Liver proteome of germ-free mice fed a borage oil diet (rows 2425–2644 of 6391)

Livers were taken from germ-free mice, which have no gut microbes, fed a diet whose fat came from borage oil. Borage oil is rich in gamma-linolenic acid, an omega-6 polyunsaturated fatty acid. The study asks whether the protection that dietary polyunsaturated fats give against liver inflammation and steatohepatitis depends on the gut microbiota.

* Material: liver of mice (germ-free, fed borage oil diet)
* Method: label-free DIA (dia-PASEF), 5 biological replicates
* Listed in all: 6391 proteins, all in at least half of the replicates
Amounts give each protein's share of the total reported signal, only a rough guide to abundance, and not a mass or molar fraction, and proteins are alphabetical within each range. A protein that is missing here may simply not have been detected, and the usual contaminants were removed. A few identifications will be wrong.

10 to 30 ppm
* Mth938 domain-containing protein (Aamdc)
* Bile salt export pump (Abcb11)
* ATP-binding cassette sub-family G member 8 (Abcg8)
* Peroxisomal acyl-coenzyme A oxidase 3 (Acox3)
* Double-stranded RNA-specific adenosine deaminase (Adar)
* 1-acyl-sn-glycerol-3-phosphate acyltransferase beta (Agpat2)
* AMP deaminase 2 (Ampd2)
* AP-1 complex subunit sigma-1A (Ap1s1)
* AP-2 complex subunit sigma (Ap2s1)
* DCC-interacting protein 13-alpha (Appl1)
* ADP-ribosylation factor GTPase-activating protein 2 (Arfgap2)
* Rho GTPase-activating protein 35 (Arhgap35)
* ADP-ribosylation factor-like protein 8A (Arl8a)
* Armadillo repeat-containing protein 1 (Armc1)
* Damage-control phosphatase ARMT1 (Armt1)
* Arylsulfatase A (Arsa)
* Aspartoacylase (Aspa)
* Isoaspartyl peptidase/L-asparaginase (Asrgl1)
* Cysteine protease ATG4B (Atg4b)
* ATP synthase mitochondrial F1 complex assembly factor 1 (Atpaf1)
* BRCA2 and CDKN1A-interacting protein (Bccip)
* BET1 homolog (Bet1)
* Bridging integrator 3 (Bin3)
* Complement C1s-1 subcomponent (C1s1)
* Peripheral plasma membrane protein CASK (Cask)
* Carbonyl reductase [NADPH] 3 (Cbr3)
* Mitochondrial potassium channel (Ccdc51)
* Cyclin-dependent kinase 2 (Cdk2)
* CCAAT/enhancer-binding protein gamma (Cebpg)
* Chymotrypsin-like elastase family member 3B (Cela3b)
* CUGBP Elav-like family member 1 (Celf1)
* Calcium homeostasis endoplasmic reticulum protein (Cherp)
* Charged multivesicular body protein 7 (Chmp7)
* Calcineurin B homologous protein 1 (Chp1)
* Cytosolic iron-sulfur assembly component 2B (Ciao2b)
* CAP-Gly domain-containing linker protein 1 (Clip1)
* Calmin (Clmn)
* Cochlin (Coch)
* COMM domain-containing protein 5 (Commd5)
* Coatomer subunit gamma-2 (Copg2)
* Carboxypeptidase B2 (Cpb2)
* Cullin-3 (Cul3)
* Cytochrome P450 4A10 (Cyp4a10)
* Cytochrome P450 4A12B (Cyp4a12b)
* Dephospho-CoA kinase domain-containing protein (Dcakd)
* DCN1-like protein 1 (Dcun1d1)
* ATP-dependent RNA helicase DDX39A (Ddx39a)
* DENN domain-containing protein 5B (Dennd5b)
* 7-dehydrocholesterol reductase (Dhcr7)
* Dystrophin (Dmd)
* DnaJ homolog subfamily B member 12 (Dnajb12)
* Deoxyribonuclease-2-alpha (Dnase2)
* DNA (cytosine-5)-methyltransferase 3A (Dnmt3a)
* Elongation factor-like GTPase 1 (Efl1)
* Translation initiation factor eIF2B subunit alpha (Eif2b1)
* Eukaryotic translation initiation factor 4E type 3 (Eif4e3)
* Zinc phosphodiesterase ELAC protein 2 (Elac2)
* ELAV-like protein 1 (Elavl1)
* Ectonucleotide pyrophosphatase/phosphodiesterase family member 1 (Enpp1)
* Band 4.1-like protein 5 (Epb41l5)
* Exosome complex component RRP41 (Exosc4)
* Junctional adhesion molecule A (F11r)
* Acyl-CoA 6-desaturase (Fads2)
* Protein FAM25A (Fam25a)
* Protein FAM83H (Fam83h)
* Bis(5'-adenosyl)-triphosphatase (Fhit)
* Fibronectin type-III domain-containing protein 3A (Fndc3a)
* H/ACA ribonucleoprotein complex subunit 1 (Gar1)
* Glycine amidinotransferase, mitochondrial (Gatm)
* GMP reductase 2 (Gmpr2)
* Guanine nucleotide-binding protein G(I)/G(S)/G(O) subunit gamma-12 (Gng12)
* Golgin subfamily A member 1 (Golga1)
* Golgi SNAP receptor complex member 2 (Gosr2)
* Glycerol-3-phosphate acyltransferase 1, mitochondrial (Gpam)
* Glutathione peroxidase 3 (Gpx3)
* Growth factor receptor-bound protein 7 (Grb7)
* GRIP1-associated protein 1 (Gripap1)
* HCLS1-associated protein X-1 (Hax1)
* Methyltransferase HEMK2 (Hemk2)
* High mobility group protein B3 (Hmgb3)
* Heterogeneous nuclear ribonucleoprotein D-like (Hnrnpdl)
* Hyaluronidase-1 (Hyal1)
* Interferon-induced helicase C domain-containing protein 1 (Ifih1)
* Interleukin enhancer-binding factor 3 (Ilf3)
* Ras GTPase-activating-like protein IQGAP1 (Iqgap1)
* Immunity-related GTPase family Q protein (Irgq)
* Iron-sulfur cluster assembly 2 homolog, mitochondrial (Isca2)
* Histone acetyltransferase KAT8 (Kat8)
* Kinesin-like protein KIF1B (Kif1b)
* Plasma kallikrein (Klkb1)
* Low density lipoprotein receptor adapter protein 1 (Ldlrap1)
* Galectin-related protein (Lgalsl)
* LIM and senescent cell antigen-like-containing domain protein 1 (Lims1)
* LIM and senescent cell antigen-like-containing domain protein 2 (Lims2)
* Leucine-rich repeat flightless-interacting protein 1 (Lrrfip1)
* U6 snRNA-associated Sm-like protein LSm6 (Lsm6)
* Protein mago nashi homolog (Magoh)
* Dual specificity mitogen-activated protein kinase kinase 3 (Map2k3)
* DNA replication licensing factor MCM5 (Mcm5)
* Mini-chromosome maintenance complex-binding protein (Mcmbp)
* MICOS complex subunit Mic10 (Micos10)
* Multiple inositol polyphosphate phosphatase 1 (Minpp1)
* Mitochondrial intermediate peptidase (Mipep)
* Mannose-6-phosphate isomerase (Mpi)
* Mitochondrial inner membrane protein Mpv17 (Mpv17)
* Large ribosomal subunit protein uL18m (Mrpl18)
* Large ribosomal subunit protein uL29m (Mrpl47)
* Small ribosomal subunit protein uS2m (Mrps2)
* Small ribosomal subunit protein mS34 (Mrps34)
* RNA-binding protein Musashi homolog 2 (Msi2)
* Metallothionein-2 (Mt2)
* Myotubularin (Mtm1)
* Exosome RNA helicase MTR4 (Mtrex)
* Unconventional myosin-XVIIIa (Myo18a)
* Unconventional myosin-Id (Myo1d)
* Unconventional myosin-Ie (Myo1e)
* N-acylneuraminate-9-phosphatase (Nanp)
* Protein arginine methyltransferase NDUFAF7, mitochondrial (Ndufaf7)
* NADH dehydrogenase [ubiquinone] 1 beta subcomplex subunit 11, mitochondrial (Ndufb11)
* Nuclear factor 1 B-type (Nfib)
* BOS complex subunit NOMO1 (Nomo1)
* NAD(P)H dehydrogenase [quinone] 1 (Nqo1)
* Nardilysin (Nrdc)
* Diphosphoinositol polyphosphate phosphohydrolase 2 (Nudt4)
* ADP-sugar pyrophosphatase (Nudt5)
* Nuclear pore glycoprotein p62 (Nup62)
* UDP-N-acetylglucosamine--peptide N-acetylglucosaminyltransferase 110 kDa subunit (Ogt)
* Oxysterol-binding protein 1 (Osbp)
* OTU domain-containing protein 7B (Otud7b)
* Ig gamma-2A chain C region secreted form (P01864)
* Bifunctional 3'-phosphoadenosine 5'-phosphosulfate synthase 1 (Papss1)
* Poly [ADP-ribose] polymerase 1 (Parp1)
* Retinal rod rhodopsin-sensitive cGMP 3',5'-cyclic phosphodiesterase subunit delta (Pde6d)
* [Pyruvate dehydrogenase (acetyl-transferring)] kinase isozyme 2, mitochondrial (Pdk2)
* Platelet factor 4 (Pf4)
* Prefoldin subunit 2 (Pfdn2)
* ATP-dependent 6-phosphofructokinase, muscle type (Pfkm)
* Glycerol-3-phosphate phosphatase (Pgp)
* 5-phosphohydroxy-L-lysine phospho-lyase (Phykpl)
* Phosphoinositide 3-kinase adapter protein 1 (Pik3ap1)
* Peptidyl-prolyl cis-trans isomerase NIMA-interacting 4 (Pin4)
* Pleckstrin homology domain-containing family A member 6 (Plekha6)
* Perilipin-5 (Plin5)
* Plexin-B2 (Plxnb2)
* cAMP-dependent protein kinase catalytic subunit beta (Prkacb)
* Exopolyphosphatase PRUNE1 (Prune1)
* Proteasome activator complex subunit 4 (Psme4)
* Pentatricopeptide repeat-containing protein 1, mitochondrial (Ptcd1)
* Tyrosine-protein phosphatase non-receptor type 21 (Ptpn21)
* Receptor-type tyrosine-protein phosphatase delta (Ptprd)
* Protein preY, mitochondrial (Pyurf)
* Glutamyl-tRNA(Gln) amidotransferase subunit A, mitochondrial (Qrsl1)
* Rab3 GTPase-activating protein catalytic subunit (Rab3gap1)
* Ras-related protein Rab-43 (Rab43)
* RNA-binding protein 14 (Rbm14)
* RNA-binding protein with multiple splicing 2 (Rbpms2)
* E3 ubiquitin-protein ligase RBX1 (Rbx1)
* Protein RCC2 (Rcc2)
* Reticulocalbin-1 (Rcn1)
* Protein RER1 (Rer1)
* DNA-binding protein Rfx5 (Rfx5)
* E3 ubiquitin-protein ligase RNF5 (Rnf5)
* Replication protein A 14 kDa subunit (Rpa3)
* Ribosomal protein eL22-like 1 (Rpl22l1)
* Ribonuclease P protein subunit p38 (Rpp38)
* Regulation of nuclear pre-mRNA domain-containing protein 1A (Rprd1a)
* Pseudouridylate synthase RPUSD2 (Rpusd2)
* Mitochondrial mRNA pseudouridine synthase Rpusd3 (Rpusd3)
* Ras-related protein R-Ras2 (Rras2)
* RNA polymerase-associated protein RTF1 homolog (Rtf1)
* SUMO-activating enzyme subunit 1 (Sae1)
* Spliceosome associated factor 3, U4/U6 recycling protein (Sart3)
* Syndecan-1 (Sdc1)
* SEC23-interacting protein (Sec23ip)
* Septin-4 (Septin4)
* Splicing factor 3B subunit 4 (Sf3b4)
* Sideroflexin-5 (Sfxn5)
* Mitochondrial 2-oxodicarboxylate carrier (Slc25a21)
* Mitochondrial nicotinamide adenine dinucleotide transporter SLC25A51 (Slc25a51)
* Solute carrier family 2, facilitated glucose transporter member 2 (Slc2a2)
* Structural maintenance of chromosomes protein 3 (Smc3)
* WD40 repeat-containing protein SMU1 (Smu1)
* Synaptosomal-associated protein 29 (Snap29)
* Sorting nexin-24 (Snx24)
* Serine/arginine repetitive matrix protein 1 (Srrm1)
* Serine/arginine-rich splicing factor 10 (Srsf10)
* FACT complex subunit SSRP1 (Ssrp1)
* RNA polymerase II subunit A C-terminal domain phosphatase SSU72 (Ssu72)
* Serine/threonine-protein kinase 3 (Stk3)
* Serine/threonine-protein kinase 38 (Stk38)
* Threonine--tRNA ligase 2, cytoplasmic (Tars3)
* Complex I assembly factor TIMMDC1, mitochondrial (Timmdc1)
* Tight junction protein ZO-3 (Tjp3)
* Calcium load-activated calcium channel (Tmco1)
* Transmembrane protein 126A (Tmem126a)
* Transmembrane protein 19 (Tmem19)
* Transportin-1 (Tnpo1)
* Tumor necrosis factor receptor type 1-associated DEATH domain protein (Tradd)
* E3 ubiquitin-protein ligase TRIM56 (Trim56)
* Multifunctional methyltransferase subunit TRM112-like protein (Trmt112)
* Twinfilin-2 (Twf2)
* SUMO-activating enzyme subunit 2 (Uba2)
* Ubiquitin-like modifier-activating enzyme 5 (Uba5)
* Ubiquitin-associated protein 1 (Ubap1)
* Ubiquitin-conjugating enzyme E2 D2 (Ube2d2)
* Ubiquitin-conjugating enzyme E2 H (Ube2h)
* SUMO-conjugating enzyme UBC9 (Ube2i)
* Ubiquitin-conjugating enzyme E2 Z (Ube2z)
* Vacuolar protein sorting-associated protein 26A (Vps26a)
* VPS35 endosomal protein-sorting factor-like (Vps35l)
* Vacuolar protein sorting-associated protein 4A (Vps4a)
* Actin-binding protein WASF2 (Wasf2)
* WD repeat-containing protein 26 (Wdr26)
* WD repeat-containing protein 43 (Wdr43)
* Exportin-T (Xpot)
* Synaptobrevin homolog YKT6 (Ykt6)
* Zinc finger CCCH domain-containing protein 4 (Zc3h4)
* Zinc finger CCCH-type antiviral protein 1 (Zc3hav1)
* E3 ubiquitin-protein ligase ZNF598 (Znf598)
* Zyxin (Zyx)